## Protein content of human NCI-H23 lung adenocarcinoma cells treated with the KRAS G12C degrader DJX-A-KM [1-253 of 3552]

NCI-H23 is a human lung adenocarcinoma line carrying the KRAS G12C mutation. Here the cells were pretreated with DMSO for 2 hours and then exposed to 500 nM DJX-A-KM for 8 hours. DJX-A-KM is derived from the covalent KRAS G12C inhibitor adagrasib (MRTX849) with an added acrylamide that recruits the E3 ubiquitin ligase FBXO28, so that KRAS G12C is sent for proteasomal degradation. This sample was the untreated-translation comparison for a cycloheximide experiment, and proteins were measured by label-free data-independent acquisition.

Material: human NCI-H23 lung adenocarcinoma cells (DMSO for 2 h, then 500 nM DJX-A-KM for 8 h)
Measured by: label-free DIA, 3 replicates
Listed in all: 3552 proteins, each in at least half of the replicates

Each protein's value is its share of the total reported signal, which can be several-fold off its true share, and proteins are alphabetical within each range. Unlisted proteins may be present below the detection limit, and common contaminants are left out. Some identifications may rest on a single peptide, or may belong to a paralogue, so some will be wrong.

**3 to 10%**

| gene | accession | name |
| --- | --- | --- |
| ACTB/ACTG1 | P60709 | Actin, cytoplasmic 1 |
| EEF1A2 | Q05639 | Elongation factor 1-alpha 2 |
| GAPDH | P04406 | Glyceraldehyde-3-phosphate dehydrogenase |
| H2BC18/H2BC14/H2BC15/… | Q5QNW6 | Histone H2B type 2-F |

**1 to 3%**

| symbol | protein id | description |
| --- | --- | --- |
| EEF1A1/EEF1A1P5 | P68104 | Elongation factor 1-alpha 1 |
| H2AC1/H2AX/H2AC21 | Q96QV6 | Histone H2A type 1-A |
| H4C1 | P62805 | Histone H4 |
| HSP90AB1/HSP90AA2P/HSP90AB2P/… | P08238 | Heat shock protein HSP 90-beta |
| LDHB/LDHC/LDHA/… | P07195 | L-lactate dehydrogenase B chain |
| TUBB/TUBB4A/TUBB4B | P07437 | Tubulin beta chain |
| VIM/KRT84/KRT86/… | P08670 | Vimentin |

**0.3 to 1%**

| symbol | accession | protein |
| --- | --- | --- |
| ALDOA | P04075 | Fructose-bisphosphate aldolase A |
| CALM3/CALM2/CALM1 | P0DP25 | Calmodulin-3 |
| EEF2 | P13639 | Elongation factor 2 |
| EIF5AL1/EIF5A/EIF5A2 | Q6IS14 | Eukaryotic translation initiation factor 5A-1-like |
| ENO1 | P06733 | Alpha-enolase |
| H1-5/H1-2/H1-3/… | P16401 | Histone H1.5 |
| H2AC20/H2AC6/H2AC25/… | Q16777 | Histone H2A type 2-C |
| H3-7/H3-5/H3C1/… | Q5TEC6 | Histone H3-7 |
| HNRNPC | P07910 | Heterogeneous nuclear ribonucleoproteins C1/C2 |
| HSPA8 | P11142 | Heat shock cognate 71 kDa protein |
| HSPD1 | P10809 | 60 kDa heat shock protein, mitochondrial |
| HSPE1 | P61604 | 10 kDa heat shock protein, mitochondrial |
| KRT18 | P05783 | Keratin, type I cytoskeletal 18 |
| KRT8 | P05787 | Keratin, type II cytoskeletal 8 |
| LDHA | P00338 | L-lactate dehydrogenase A chain |
| MIF | P14174 | Macrophage migration inhibitory factor |
| NCL | P19338 | Nucleolin |
| NME1/NME2/NME2P1 | P15531 | Nucleoside diphosphate kinase A |
| PFN1 | P07737 | Profilin-1 |
| PKM | P14618 | Pyruvate kinase PKM |
| PPIA | P62937 | Peptidyl-prolyl cis-trans isomerase A |
| SLC25A6/SLC25A5/SLC25A31/… | P12236 | ADP/ATP translocase 3 |
| TAGLN2 | P37802 | Transgelin-2 |
| TPI1 | P60174 | Triosephosphate isomerase |
| TUBA4A/TUBA1A/TUBAL3/… | P68366 | Tubulin alpha-4A chain |
| YWHAB | P31946 | 14-3-3 protein beta/alpha |
| YWHAE | P62258 | 14-3-3 protein epsilon |

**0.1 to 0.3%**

| gene | accession | name |
| --- | --- | --- |
| ACTC1/ACTA1 | P68032 | Actin, alpha cardiac muscle 1 |
| ANXA2/ANXA2P2 | P07355 | Annexin A2 |
| ATP5F1A | P25705 | ATP synthase F(1) complex subunit alpha, mitochondrial |
| ATP5F1B | P06576 | ATP synthase F(1) complex subunit beta, mitochondrial |
| CAPZA1/CAPZA2 | P52907 | F-actin-capping protein subunit alpha-1 |
| CCT2 | P78371 | T-complex protein 1 subunit beta |
| CCT7 | Q99832 | T-complex protein 1 subunit eta |
| CCT8 | P50990 | T-complex protein 1 subunit theta |
| CFL1/CFL2 | P23528 | Cofilin-1 |
| CLIC1 | O00299 | Chloride intracellular channel protein 1 |
| CNN2 | Q99439 | Calponin-2 |
| EEF1B2 | P24534 | Elongation factor 1-beta |
| EEF1D | P29692 | Elongation factor 1-delta |
| EEF1G | P26641 | Elongation factor 1-gamma |
| EIF4A1 | P60842 | Eukaryotic initiation factor 4A-I |
| EIF6 | P56537 | Eukaryotic translation initiation factor 6 |
| FKBP4 | Q02790 | Peptidyl-prolyl cis-trans isomerase FKBP4 |
| GLO1 | Q04760 | Lactoylglutathione lyase |
| GSTP1 | P09211 | Glutathione S-transferase P |
| HNRNPA1 | P09651 | Heterogeneous nuclear ribonucleoprotein A1 |
| HNRNPA2B1 | P22626 | Heterogeneous nuclear ribonucleoproteins A2/B1 |
| HNRNPH1 | P31943 | Heterogeneous nuclear ribonucleoprotein H |
| HNRNPK | P61978 | Heterogeneous nuclear ribonucleoprotein K |
| HNRNPM | P52272 | Heterogeneous nuclear ribonucleoprotein M |
| HNRNPU | Q00839 | Heterogeneous nuclear ribonucleoprotein U |
| HSP90AA1 | P07900 | Heat shock protein HSP 90-alpha |
| HSP90B1 | P14625 | Endoplasmin |
| HSPA1A/HSPA1B | P0DMV8 | Heat shock 70 kDa protein 1A |
| HSPA5 | P11021 | Endoplasmic reticulum chaperone BiP |
| HSPA9 | P38646 | Stress-70 protein, mitochondrial |
| HSPB1 | P04792 | Heat shock protein beta-1 |
| KPNB1 | Q14974 | Importin subunit beta-1 |
| LGALS1 | P09382 | Galectin-1 |
| LMNA | P02545 | Prelamin-A/C |
| LRPPRC | P42704 | Leucine-rich PPR motif-containing protein, mitochondrial |
| MDH1 | P40925 | Malate dehydrogenase, cytoplasmic |
| MDH2 | P40926 | Malate dehydrogenase, mitochondrial |
| MT1E/MT1G/MT1X/… | P04732 | Metallothionein-1E |
| MYH9 | P35579 | Myosin-9 |
| NONO | Q15233 | Non-POU domain-containing octamer-binding protein |
| PA2G4 | Q9UQ80 | Proliferation-associated protein 2G4 |
| PAICS | P22234 | Bifunctional phosphoribosylaminoimidazole carboxylase/phosphoribosylaminoimidazole succinocarboxamide synthetase |
| PCBP1 | Q15365 | Poly(rC)-binding protein 1 |
| PEBP1 | P30086 | Phosphatidylethanolamine-binding protein 1 |
| PGAM1 | P18669 | Phosphoglycerate mutase 1 |
| PGK1 | P00558 | Phosphoglycerate kinase 1 |
| PHB1 | P35232 | Prohibitin 1 |
| PPIB | P23284 | Peptidyl-prolyl cis-trans isomerase B |
| PRDX1 | Q06830 | Peroxiredoxin-1 |
| PTGES3 | Q15185 | Prostaglandin E synthase 3 |
| RAN | P62826 | GTP-binding nuclear protein Ran |
| RPL10A | P62906 | Large ribosomal subunit protein uL1 |
| RPL10L/RPL10 | Q96L21 | Ribosomal protein uL16-like |
| RPL12 | P30050 | Large ribosomal subunit protein uL11 |
| RPL14 | P50914 | Large ribosomal subunit protein eL14 |
| RPL18 | Q07020 | Large ribosomal subunit protein eL18 |
| RPL22 | P35268 | Large ribosomal subunit protein eL22 |
| RPL23 | P62829 | Large ribosomal subunit protein uL14 |
| RPL27 | P61353 | Large ribosomal subunit protein eL27 |
| RPL29 | P47914 | Large ribosomal subunit protein eL29 |
| RPL3 | P39023 | Large ribosomal subunit protein uL3 |
| RPL31 | P62899 | Large ribosomal subunit protein eL31 |
| RPL4 | P36578 | Large ribosomal subunit protein uL4 |
| RPL6 | Q02878 | Large ribosomal subunit protein eL6 |
| RPL7 | P18124 | Large ribosomal subunit protein uL30 |
| RPL7A | P62424 | Large ribosomal subunit protein eL8 |
| RPL8 | P62917 | Large ribosomal subunit protein uL2 |
| RPLP2 | P05387 | Large ribosomal subunit protein P2 |
| RPS12 | P25398 | Small ribosomal subunit protein eS12 |
| RPS14 | P62263 | Small ribosomal subunit protein uS11 |
| RPS15A | P62244 | Small ribosomal subunit protein uS8 |
| RPS20 | P60866 | Small ribosomal subunit protein uS10 |
| RPS25 | P62851 | Small ribosomal subunit protein eS25 |
| RPS26P11/RPS26 | Q5JNZ5 | Putative ribosomal protein eS26-like |
| RPS27/RPS27L | P42677 | Small ribosomal subunit protein eS27 |
| RPS3A | P61247 | Small ribosomal subunit protein eS1 |
| RPS4Y2/RPS4Y1/RPS4X | Q8TD47 | Small ribosomal subunit protein eS4, Y isoform 2 |
| RPS5 | P46782 | Small ribosomal subunit protein uS7 |
| RPS8 | P62241 | Small ribosomal subunit protein eS8 |
| RPSA | P08865 | Small ribosomal subunit protein uS2 |
| S100A11 | P31949 | Protein S100-A11 |
| SLC25A3 | Q00325 | Solute carrier family 25 member 3 |
| SNRPD2 | P62316 | Small nuclear ribonucleoprotein Sm D2 |
| SNRPG | P62308 | Small nuclear ribonucleoprotein G |
| SRSF6/SRSF4 | Q13247 | Serine/arginine-rich splicing factor 6 |
| SSBP1 | Q04837 | Single-stranded DNA-binding protein, mitochondrial |
| SYNCRIP | O60506 | Heterogeneous nuclear ribonucleoprotein Q |
| TUBB3/TUBB6 | Q13509 | Tubulin beta-3 chain |
| TXN | P10599 | Thioredoxin |
| UCHL1 | P09936 | Ubiquitin carboxyl-terminal hydrolase isozyme L1 |
| VCP | P55072 | Transitional endoplasmic reticulum ATPase |
| XPNPEP3 | Q9NQH7 | Xaa-Pro aminopeptidase 3 |
| YWHAZ | P63104 | 14-3-3 protein zeta/delta |
| ZYX | Q15942 | Zyxin |

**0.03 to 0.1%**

| gene | accession | name |
| --- | --- | --- |
| ACTN1 | P12814 | Alpha-actinin-1 |
| ACTN4 | O43707 | Alpha-actinin-4 |
| ACTR3 | P61158 | Actin-related protein 3 |
| AHCY | P23526 | Adenosylhomocysteinase |
| ALYREF | Q86V81 | THO complex subunit 4 |
| ANXA1 | P04083 | Annexin A1 |
| ANXA5 | P08758 | Annexin A5 |
| ARPC3 | O15145 | Actin-related protein 2/3 complex subunit 3 |
| ATIC | P31939 | Bifunctional purine biosynthesis protein ATIC |
| ATP5MG | O75964 | ATP synthase F(0) complex subunit g, mitochondrial |
| CAP1 | Q01518 | Adenylyl cyclase-associated protein 1 |
| CCT3 | P49368 | T-complex protein 1 subunit gamma |
| CCT4 | P50991 | T-complex protein 1 subunit delta |
| CCT5 | P48643 | T-complex protein 1 subunit epsilon |
| CDC37 | Q16543 | Hsp90 co-chaperone Cdc37 |
| COX5A | P20674 | Cytochrome c oxidase subunit 5A, mitochondrial |
| CS | O75390 | Citrate synthase, mitochondrial |
| CTTN | Q14247 | Src substrate cortactin |
| DDX21 | Q9NR30 | Nucleolar RNA helicase 2 |
| DDX39A/DDX39B | O00148 | ATP-dependent RNA helicase DDX39A |
| DDX5 | P17844 | Probable ATP-dependent RNA helicase DDX5 |
| DHX9 | Q08211 | ATP-dependent RNA helicase A |
| DNAJA2 | O60884 | DnaJ homolog subfamily A member 2 |
| EIF4A2 | Q14240 | Eukaryotic initiation factor 4A-II |
| EIF4B | P23588 | Eukaryotic translation initiation factor 4B |
| FAU | P62861 | Ubiquitin-like FUBI-ribosomal protein eS30 fusion protein |
| FLNA | P21333 | Filamin-A |
| GPI | P06744 | Glucose-6-phosphate isomerase |
| H2AZ1/H2AZ2 | P0C0S5 | Histone H2A.Z |
| HADHB | P55084 | Trifunctional enzyme subunit beta, mitochondrial |
| HMGB1/HMGB2 | P09429 | High mobility group protein B1 |
| HNRNPD | Q14103 | Heterogeneous nuclear ribonucleoprotein D0 |
| HNRNPL | P14866 | Heterogeneous nuclear ribonucleoprotein L |
| HSPA4 | P34932 | Heat shock 70 kDa protein 4 |
| ILF3/STRBP | Q12906 | Interleukin enhancer-binding factor 3 |
| IMPDH2 | P12268 | Inosine-5'-monophosphate dehydrogenase 2 |
| KHDRBS1/KHDRBS2 | Q07666 | KH domain-containing, RNA-binding, signal transduction-associated protein 1 |
| KPNA2 | P52292 | Importin subunit alpha-1 |
| LMNB1 | P20700 | Lamin-B1 |
| LMNB2 | Q03252 | Lamin-B2 |
| MAGEC1/MAGEB3/MAGEA4/… | O60732 | Melanoma-associated antigen C1 |
| MSN | P26038 | Moesin |
| MTHFD1 | P11586 | C-1-tetrahydrofolate synthase, cytoplasmic |
| MYL6 | P60660 | Myosin light polypeptide 6 |
| NAP1L1 | P55209 | Nucleosome assembly protein 1-like 1 |
| NPM1 | P06748 | Nucleophosmin |
| NQO1 | P15559 | NAD(P)H dehydrogenase [quinone] 1 |
| PABPC1/PABPC1L | P11940 | Polyadenylate-binding protein 1 |
| PARK7 | Q99497 | Parkinson disease protein 7 |
| PCBP2 | Q15366 | Poly(rC)-binding protein 2 |
| PCNA | P12004 | Proliferating cell nuclear antigen |
| PDIA6 | Q15084 | Protein disulfide-isomerase A6 |
| PHB2 | Q99623 | Prohibitin-2 |
| PNPT1 | Q8TCS8 | Polyribonucleotide nucleotidyltransferase 1, mitochondrial |
| PRDX3 | P30048 | Thioredoxin-dependent peroxide reductase, mitochondrial |
| PRDX6 | P30041 | Peroxiredoxin-6 |
| PSMA1 | P25786 | Proteasome subunit alpha type-1 |
| PSMA3 | P25788 | Proteasome subunit alpha type-3 |
| PSMA5 | P28066 | Proteasome subunit alpha type-5 |
| PSMA7 | O14818 | Proteasome subunit alpha type-7 |
| PSMB6 | P28072 | Proteasome subunit beta type-6 |
| PSME1 | Q06323 | Proteasome activator complex subunit 1 |
| PSME3 | P61289 | Proteasome activator complex subunit 3 |
| PTBP1 | P26599 | Polypyrimidine tract-binding protein 1 |
| PTBP2 | Q9UKA9 | Polypyrimidine tract-binding protein 2 |
| RAB1A | P62820 | Ras-related protein Rab-1A |
| RACK1 | P63244 | Small ribosomal subunit protein RACK1 |
| RANBP1 | P43487 | Ran-specific GTPase-activating protein |
| RBMX | P38159 | RNA-binding motif protein, X chromosome |
| RPL11 | P62913 | Large ribosomal subunit protein uL5 |
| RPL13 | P26373 | Large ribosomal subunit protein eL13 |
| RPL13AP3/RPL13A | Q6NVV1 | Putative ribosomal protein uL13-like |
| RPL15 | P61313 | Large ribosomal subunit protein eL15 |
| RPL19 | P84098 | Large ribosomal subunit protein eL19 |
| RPL21 | P46778 | Large ribosomal subunit protein eL21 |
| RPL24 | P83731 | Large ribosomal subunit protein eL24 |
| RPL26L1/RPL26 | Q9UNX3 | Ribosomal protein uL24-like |
| RPL27A | P46776 | Large ribosomal subunit protein uL15 |
| RPL30 | P62888 | Large ribosomal subunit protein eL30 |
| RPL34 | P49207 | Large ribosomal subunit protein eL34 |
| RPL35A | P18077 | Large ribosomal subunit protein eL33 |
| RPL36 | Q9Y3U8 | Large ribosomal subunit protein eL36 |
| RPLP0 | P05388 | Large ribosomal subunit protein uL10 |
| RPLP1 | P05386 | Large ribosomal subunit protein P1 |
| RPS11 | P62280 | Small ribosomal subunit protein uS17 |
| RPS16 | P62249 | Small ribosomal subunit protein uS9 |
| RPS18 | P62269 | Small ribosomal subunit protein uS13 |
| RPS19 | P39019 | Small ribosomal subunit protein eS19 |
| RPS2 | P15880 | Small ribosomal subunit protein uS5 |
| RPS21 | P63220 | Small ribosomal subunit protein eS21 |
| RPS23 | P62266 | Small ribosomal subunit protein uS12 |
| RPS27A | P62979 | Ubiquitin-ribosomal protein eS31 fusion protein |
| RPS3 | P23396 | Small ribosomal subunit protein uS3 |
| RPS7 | P62081 | Small ribosomal subunit protein eS7 |
| RPS9 | P46781 | Small ribosomal subunit protein uS4 |
| RUVBL2 | Q9Y230 | RuvB-like 2 |
| SAP18 | O00422 | Histone deacetylase complex subunit SAP18 |
| SFPQ | P23246 | Splicing factor, proline- and glutamine-rich |
| SH3BGRL3 | Q9H299 | SH3 domain-binding glutamic acid-rich-like protein 3 |
| SHMT2 | P34897 | Serine hydroxymethyltransferase, mitochondrial |
| SLIRP | Q9GZT3 | SRA stem-loop-interacting RNA-binding protein, mitochondrial |
| SNRPD3 | P62318 | Small nuclear ribonucleoprotein Sm D3 |
| SNRPN/SNRPB | P63162 | Small nuclear ribonucleoprotein-associated protein N |
| SRSF2 | Q01130 | Serine/arginine-rich splicing factor 2 |
| SRSF3 | P84103 | Serine/arginine-rich splicing factor 3 |
| SSB | P05455 | Lupus La protein |
| STIP1 | P31948 | Stress-induced-phosphoprotein 1 |
| STMN1 | P16949 | Stathmin |
| STOML2 | Q9UJZ1 | Stomatin-like protein 2, mitochondrial |
| SUMO4/SUMO2/SUMO3 | Q6EEV6 | Small ubiquitin-related modifier 4 |
| TARS1/TARS3 | P26639 | Threonine--tRNA ligase 1, cytoplasmic |
| TKT | P29401 | Transketolase |
| TRIM28 | Q13263 | Transcription intermediary factor 1-beta |
| TUFM | P49411 | Elongation factor Tu, mitochondrial |
| TXNDC17 | Q9BRA2 | Thioredoxin domain-containing protein 17 |
| TXNRD2/TXNRD1 | Q9NNW7 | Thioredoxin reductase 2, mitochondrial |
| UBE2V1 | Q13404 | Ubiquitin-conjugating enzyme E2 variant 1 |
| UQCRC1 | P31930 | Cytochrome b-c1 complex subunit 1, mitochondrial |
| VDAC2 | P45880 | Non-selective voltage-gated ion channel VDAC2 |
| WDR1 | O75083 | WD repeat-containing protein 1 |
| XRCC6 | P12956 | X-ray repair cross-complementing protein 6 |

The most abundant proteins are cytoskeletal actin and tubulins, histones, translation elongation factors and glycolytic enzymes, as expected for a proliferating cultured cell line. Several 14-3-3 isoforms (YWHAB, YWHAE, YWHAZ, YWHAQ) are well represented, and KRT8 and KRT18 mark the epithelial origin of the line.